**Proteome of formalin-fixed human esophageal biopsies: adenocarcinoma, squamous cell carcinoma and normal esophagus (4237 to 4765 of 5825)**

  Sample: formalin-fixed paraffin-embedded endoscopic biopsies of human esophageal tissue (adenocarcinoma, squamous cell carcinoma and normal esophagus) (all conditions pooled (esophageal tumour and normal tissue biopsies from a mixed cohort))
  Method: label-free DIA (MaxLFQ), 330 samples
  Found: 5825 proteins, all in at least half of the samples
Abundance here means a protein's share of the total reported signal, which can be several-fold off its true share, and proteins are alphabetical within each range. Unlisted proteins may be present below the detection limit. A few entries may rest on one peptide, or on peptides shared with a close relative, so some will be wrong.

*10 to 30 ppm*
AAK1 [Q2M2I8]; ABHD12B [Q7Z5M8]; ABT1 [Q9ULW3]; ACAP1 [Q15027]; ACOX3 [O15254]; ACYP1 [P07311]; ADA [P00813]; ADI1 [Q9BV57]; ADNP [Q9H2P0]; ADRM1 [Q16186]; AIFM2 [Q9BRQ8]; AKT2 [P31751]; ALG6 [Q9Y672]; ANAPC2 [Q9UJX6]; ANTXR2 [P58335]; APAF1 [O14727]; APOBEC3F [Q8IUX4]; APOC2 [P02655]; ARHGAP32 [A7KAX9]; ARHGEF37 [A1IGU5]; ARHGEF5 [Q12774].
ARIH2 [O95376]; ARSA [P15289]; ASAP2 [O43150]; ATAD3B [Q5T9A4]; ATM [Q13315]; B3GAT3 [O94766]; B3GNT3 [Q9Y2A9]; BAD [Q92934]; BCS1L [Q9Y276]; BNIP2 [Q12982]; BORCS8 [Q96FH0]; BPGM [P07738]; BSCL2 [Q96G97]; C2CD5 [Q86YS7]; CA13 [Q8N1Q1]; CBR4 [Q8N4T8]; CCDC59 [Q9P031]; CCDC88B [A6NC98]; CCNYL1 [Q8N7R7]; CD248 [Q9HCU0]; CDK2 [P24941].
CDS2 [O95674]; CHCHD2 [Q9Y6H1]; CHCHD6 [Q9BRQ6]; CHD8 [Q9HCK8]; CHLSN [Q9BRJ6]; CHMP4A [Q9BY43]; CHMP7 [Q8WUX9]; CHPF2 [Q9P2E5]; CIAO2B [Q9Y3D0]; CIT [O14578]; CKS1B [P61024]; CLASP1 [Q7Z460]; CLASP2 [O75122]; CLIC6 [Q96NY7]; CMPK2 [Q5EBM0]; COBLL1 [Q53SF7]; COMMD8 [Q9NX08]; COQ7 [Q99807]; CRMP1 [Q14194]; CST3 [P01034]; CYLD [Q9NQC7].
DAPK3 [O43293]; DAPL1 [A0PJW8]; DDX10 [Q13206]; DEF6 [Q9H4E7]; DENND4C [Q5VZ89]; DGAT1 [O75907]; DHTKD1 [Q96HY7]; DIS3L2 [Q8IYB7]; DNAJC1 [Q96KC8]; DNTTIP2 [Q5QJE6]; DPCD [Q9BVM2]; DUOX2 [Q9NRD8]; EDC3 [Q96F86]; EGLN1 [Q9GZT9]; EHD3 [Q9NZN3]; EHMT1 [Q9H9B1]; EHMT2 [Q96KQ7]; EIF2D [P41214]; ELF1 [P32519]; ELOC [Q15369]; ELP2 [Q6IA86].
ENTPD5 [O75356]; ERLEC1 [Q96DZ1]; EVI2B [P34910]; EXD2 [Q9NVH0]; EXT1 [Q16394]; FAM107B [Q9H098]; FAM114A2 [Q9NRY5]; FAM234A [Q9H0X4]; FAM98C [Q17RN3]; FARP2 [O94887]; FARS2 [O95363]; FBXL8 [Q96CD0]; FCGR2A [P12318]; FCHO2 [Q0JRZ9]; FNBP1L [Q5T0N5]; FNDC3A [Q9Y2H6]; FNDC3B [Q53EP0]; FUT3 [P21217]; GALNS [P34059]; GCFC2 [P16383]; GCNT3 [O95395].
GNB4 [Q9HAV0]; GOLGA1 [Q92805]; GSDMB [Q8TAX9]; GSKIP [Q9P0R6]; GTF2F1 [P35269]; GTF2H4 [Q92759]; HAT1 [O14929]; HCCS [P53701]; HEATR5A [Q86XA9]; HIBADH [P31937]; HLA-E [P13747]; HMGN2 [P05204]; HNF4A [P41235]; HSD17B7 [P56937]; IGHV3-30/IGHV3-30-5 [P01768]; IGLV8-61 [A0A075B6I0]; IL11RA [Q14626]; IL36A [Q9UHA7]; INPPL1 [O15357]; INTS7 [Q9NVH2]; IPO11 [Q9UI26].
IRF6 [O14896]; ISCA2 [Q86U28]; ISG20 [Q96AZ6]; ITIH3 [Q06033]; ITM2B [Q9Y287]; JMJD6 [Q6NYC1]; KCTD14 [Q9BQ13]; KIAA1671 [Q9BY89]; KIF3B [O15066]; KIFBP [Q96EK5]; KLHDC4 [Q8TBB5]; KLK6 [Q92876]; LIG1 [P18858]; LRRC8A [Q8IWT6]; LRRFIP2 [Q9Y608]; LY75 [O60449]; LYRM7 [Q5U5X0]; MACROD1 [Q9BQ69]; MAK16 [Q9BXY0]; MAN1A2 [O60476]; MAP2K1 [Q02750].
MAP3K5 [Q99683]; MDN1 [Q9NU22]; MEAF6 [Q9HAF1]; MEF2D [Q14814]; MFN1 [Q8IWA4]; MICOS13 [Q5XKP0]; MIEF1 [Q9NQG6]; MINK1 [Q8N4C8]; MMAA [Q8IVH4]; MMP2 [P08253]; MMRN2 [Q9H8L6]; MON1B [Q7L1V2]; MORF4L2 [Q15014]; MPC2 [O95563]; MPI [P34949]; MRPS14 [O60783]; MRPS35 [P82673]; MST1R [Q04912]; MUC6 [Q6W4X9]; MXRA7 [P84157]; MYCBP2 [O75592].
NAA30 [Q147X3]; NAA35 [Q5VZE5]; NAT1 [P18440]; NAXD [Q8IW45]; NCKAP1L [P55160]; NDE1 [Q9NXR1]; NDUFA4L2 [Q9NRX3]; NDUFAF2 [Q8N183]; NDUFV3 [P56181]; NF1 [P21359]; NFKBIB [Q15653]; NIF3L1 [Q9GZT8]; NLE1 [Q9NVX2]; NOC3L [Q8WTT2]; NOSIP [Q9Y314]; NSUN5 [Q96P11]; NUP58 [Q9BVL2]; OGFOD3 [Q6PK18]; OLFML1 [Q6UWY5]; OSBPL10 [Q9BXB5]; OTUD6B [Q8N6M0].
PAF1 [Q8N7H5]; PARVG [Q9HBI0]; PCBD2 [Q9H0N5]; PCIF1 [Q9H4Z3]; PDGFRB [P09619]; PDK1 [Q15118]; PDZD11 [Q5EBL8]; PHRF1 [Q9P1Y6]; PI4K2A [Q9BTU6]; PIP4K2A [P48426]; PKP4 [Q99569]; PLXNA1 [Q9UIW2]; PM20D2 [Q8IYS1]; PNPLA8 [Q9NP80]; POGZ [Q7Z3K3]; POLR1G [O15446]; PPIP5K2 [O43314]; PPOX [P50336]; PPP1R14B [Q96C90]; PPP1R2 [P41236]; PPP2R1B [P30154].
PPP2R5C [Q13362]; PPT1 [P50897]; PRKAB1 [Q9Y478]; PRKCA [P17252]; PRKCB [P05771]; PRPF39 [Q86UA1]; PRSS8 [Q16651]; PSMD10 [O75832]; PTPN2 [P17706]; PTRH1 [Q86Y79]; PXMP4 [Q9Y6I8]; QRSL1 [Q9H0R6]; QTRT1 [Q9BXR0]; RAB24 [Q969Q5]; RASA1 [P20936]; RB1 [P06400]; RBCK1 [Q9BYM8]; RBM15B [Q8NDT2]; RDH13 [Q8NBN7]; REEP3 [Q6NUK4]; RENBP [P51606].
RER1 [O15258]; RETREG2 [Q8NC44]; RETREG3 [Q86VR2]; RINT1 [Q6NUQ1]; RNASEH2C [Q8TDP1]; RNF2 [Q99496]; RPP38 [P78345]; RSF1 [Q96T23]; RUFY3 [Q7L099]; RXRA [P19793]; SCAF11 [Q99590]; SCYL2 [Q6P3W7]; SDAD1 [Q9NVU7]; SDCBP [O00560]; SEC11C [Q9BY50]; SELENOP [P49908]; SELENOS [Q9BQE4]; SENP3 [Q9H4L4]; SF1 [Q15637]; SFT2D3 [Q587I9]; SFXN4 [Q6P4A7].
SGCD [Q92629]; SIGMAR1 [Q99720]; SIRT3 [Q9NTG7]; SLC12A9 [Q9BXP2]; SLC29A1 [Q99808]; SMAD3 [P84022]; SMARCA2 [P51531]; SMG5 [Q9UPR3]; SMG8 [Q8ND04]; SMYD5 [Q6GMV2]; SOS1 [Q07889]; SPECC1 [Q5M775]; SPECC1L [Q69YQ0]; SPON1 [Q9HCB6]; SRPK2 [P78362]; ST6GALNAC1 [Q9NSC7]; STARD7 [Q9NQZ5]; STBD1 [O95210]; STK11IP [Q8N1F8]; STK3 [Q13188]; STRN3 [Q13033].
SULT1C2 [O00338]; SUMF1 [Q8NBK3]; SUPV3L1 [Q8IYB8]; SYCP2 [Q9BX26]; SYNE1 [Q8NF91]; SYNJ2BP [P57105]; SYVN1 [Q86TM6]; SZRD1 [Q7Z422]; TAF5 [Q15542]; TATDN1 [Q6P1N9]; TBC1D10A [Q9BXI6]; TBC1D10B [Q4KMP7]; TBP/TBPL2 [P20226]; TCF20 [Q9UGU0]; TEAD1 [P28347]; TLE1 [Q04724]; TMA16 [Q96EY4]; TMPRSS11E [Q9UL52]; TNS2 [Q63HR2]; TRAPPC11 [Q7Z392]; TRAPPC6B [Q86SZ2].
TTC9C [Q8N5M4]; TUBB3 [Q13509]; UBE2Z [Q9H832]; UBE4B [O95155]; UFSP2 [Q9NUQ7]; UHRF1 [Q96T88]; UNC119B [A6NIH7]; UPF2 [Q9HAU5]; UPF3B [Q9BZI7]; UPP1 [Q16831]; URI1 [O94763]; UROD [P06132]; USP4 [Q13107]; UTP18 [Q9Y5J1]; VARS2 [Q5ST30]; VIRMA [Q69YN4]; VKORC1L1 [Q8N0U8]; VMA22 [Q96NT0]; VPS39 [Q96JC1]; VPS8 [Q8N3P4]; VRK2 [Q86Y07].
VTI1A [Q96AJ9]; WDR37 [Q9Y2I8]; WDR48 [Q8TAF3]; WDR7 [Q9Y4E6]; WDR91 [A4D1P6]; WIZ [O95785]; XPC [Q01831]; YIF1A [O95070]; YIPF6 [Q96EC8]; YME1L1 [Q96TA2]; YTHDC1 [Q96MU7]; YTHDC2 [Q9H6S0]; ZC3H7B [Q9UGR2]; ZC3HC1 [Q86WB0]; ZCCHC8 [Q6NZY4]; ZDHHC20 [Q5W0Z9]; ZFP91 [Q96JP5]; ZFYVE16 [Q7Z3T8]; ZMYND8 [Q9ULU4]; ZNF512 [Q96ME7].

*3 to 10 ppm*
ABI3 [Q9P2A4]; ADIPOQ [Q15848]; AGA [P20933]; ALKBH4 [Q9NXW9]; ALOX15 [P16050]; ANKRD28 [O15084]; ANKS1A [Q92625]; AP5Z1 [O43299]; ARFGEF2 [Q9Y6D5]; ARHGAP4 [P98171]; ARHGAP9 [Q9BRR9]; ARHGEF40 [Q8TER5]; ARMC9 [Q7Z3E5]; ARRB2 [P32121]; ASAP1 [Q9ULH1]; ATG4B [Q9Y4P1]; ATP11A [P98196]; ATP11B [Q9Y2G3]; ATP2C1 [P98194]; ATRX [P46100].
ATXN2 [Q99700]; BAZ1A [Q9NRL2]; BCL3 [P20749]; BPTF [Q12830]; BTN2A1 [Q7KYR7]; BTN3A1 [O00481]; C1orf122 [Q6ZSJ8]; C1orf174 [Q8IYL3]; C1orf226 [A1L170]; C7 [P10643]; CDC42EP4 [Q9H3Q1]; CHPF [Q8IZ52]; CLCN3 [P51790]; CLEC4M/CD209 [Q9H2X3]; CMSS1 [Q9BQ75]; CNOT11 [Q9UKZ1]; COMMD4 [Q9H0A8]; CUTC [Q9NTM9]; D2HGDH [Q8N465]; DAG1 [Q14118].
DCAF7 [P61962]; DDX24 [Q9GZR7]; DDX51 [Q8N8A6]; DICER1 [Q9UPY3]; DOK3 [Q7L591]; DPH1 [Q9BZG8]; EED [O75530]; EEF2K [O00418]; EIF2AK4 [Q9P2K8]; EIF4EBP1 [Q13541]; ENDOU [P21128]; EP400 [Q96L91]; ERCC2 [P18074]; FA2H [Q7L5A8]; FAM83G [A6ND36]; FBXO3 [Q9UK99]; FES [P07332]; FGFBP1 [Q14512]; FLYWCH2 [Q96CP2]; GDA [Q9Y2T3].
GFOD2 [Q3B7J2]; GIMAP5 [Q96F15]; GNPAT [O15228]; GOLM2 [Q6P4E1]; GPR107 [Q5VW38]; GTF2E2 [P29084]; GTPBP10 [A4D1E9]; GTPBP3 [Q969Y2]; HEATR3 [Q7Z4Q2]; HLA-F [P30511]; HLTF [Q14527]; HMCES [Q96FZ2]; IFI44 [Q8TCB0]; IGLV2-8 [P01709]; IKBKG [Q9Y6K9]; IL19 [Q9UHD0]; INPP4B [O15327]; INTS5 [Q6P9B9]; INTS8 [Q75QN2]; INTS9 [Q9NV88].
IQGAP3 [Q86VI3]; IRAG1 [Q9Y6F6]; ITGA4 [P13612]; KIF1C [O43896]; KIFC1 [Q9BW19]; KRT24 [Q2M2I5]; KSR1 [Q8IVT5]; LDAH [Q9H6V9]; LRR1 [Q96L50]; LRSAM1 [Q6UWE0]; LST1 [O00453]; LUC7L3 [O95232]; LYAR [Q9NX58]; MAP3K6 [O95382]; MB21D2 [Q8IYB1]; MCM3AP [O60318]; MED14 [O60244]; MEPCE [Q7L2J0]; MEST [Q5EB52]; METTL3 [Q86U44].
MGMT [P16455]; MICAL2 [O94851]; MMP3 [P08254]; MORC2 [Q9Y6X9]; MOSPD2 [Q8NHP6]; MPP7 [Q5T2T1]; MRC1 [P22897]; MRM1 [Q6IN84]; MRM3 [Q9HC36]; MROH1 [Q8NDA8]; MTIF2 [P46199]; MTMR6 [Q9Y217]; MUC21 [Q5SSG8]; NCAPG [Q9BPX3]; NCDN [Q9UBB6]; NDUFB6 [O95139]; NELFE [P18615]; NF2 [P35240]; NGDN [Q8NEJ9]; NOL10 [Q9BSC4].
NPEPL1 [Q8NDH3]; NR2F2 [P24468]; NSMCE3 [Q96MG7]; NTHL1 [P78549]; OGFOD1 [Q8N543]; PADI1 [Q9ULC6]; PCID2 [Q5JVF3]; PDE5A [O76074]; PDE6D [O43924]; PHC2 [Q8IXK0]; PHKG2 [P15735]; PI4KB [Q9UBF8]; PIH1D1 [Q9NWS0]; PIK3C2B [O00750]; PITPNA [Q00169]; PLCD3 [Q8N3E9]; PLXNA2 [O75051]; POLR3D [P05423]; PPFIBP2 [Q8ND30]; PPM1B [O75688].
PPWD1 [Q96BP3]; PTPRK [Q15262]; QTRT2 [Q9H974]; RBM33 [Q96EV2]; RCN2 [Q14257]; RIPOR1 [Q6ZS17]; RNF214 [Q8ND24]; RPP25 [Q9BUL9]; RPS24 [P62847]; SDC1 [P18827]; SDC4 [P31431]; SERPINE1 [P05121]; SETX [Q7Z333]; SH2D4A [Q9H788]; SLAIN2 [Q9P270]; SMARCD1 [Q96GM5]; SMG1 [Q96Q15]; SNX7 [Q9UNH6]; SPPL2B [Q8TCT7]; STAM2 [O75886].
STK38L [Q9Y2H1]; STX18 [Q9P2W9]; STX3 [Q13277]; STXBP1 [P61764]; SYNE3 [Q6ZMZ3]; TAF6 [P49848]; TAOK1 [Q7L7X3]; TBC1D13 [Q9NVG8]; TBC1D2B [Q9UPU7]; TELO2 [Q9Y4R8]; TERF2IP [Q9NYB0]; THOC7 [Q6I9Y2]; TIMM10 [P62072]; TIMM50 [Q3ZCQ8]; TLR2 [O60603]; TMEM147 [Q9BVK8]; TMEM205 [Q6UW68]; TMEM223 [A0PJW6]; TMEM87B [Q96K49]; TNK1 [Q13470].
TOR1A [O14656]; TSC22D4 [Q9Y3Q8]; TXNRD2 [Q9NNW7]; UQCC1 [Q9NVA1]; URB1 [O60287]; URM1 [Q9BTM9]; USP34 [Q70CQ2]; UTP15 [Q8TED0]; VPS13A [Q96RL7]; WARS2 [Q9UGM6]; ZBTB8OS [Q8IWT0]; ZNF358 [Q9NW07]; ZNF428 [Q96B54]; ZNF622 [Q969S3].